**si:ch211-253h3.1 ABR activator of RhoGEF and GTPase, Danio rerio [ENSDARP00000122974]**

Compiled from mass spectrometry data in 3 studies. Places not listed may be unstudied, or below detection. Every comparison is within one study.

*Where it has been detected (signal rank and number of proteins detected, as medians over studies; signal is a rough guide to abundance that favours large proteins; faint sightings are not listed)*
* larval trunk	#3300 of 6800 (1 study)
* atrium	#2900 of 5300 (1 study)
* ventricle	#3400 of 5000 (1 study)
* embryo	#4500 of 7700 (1 study)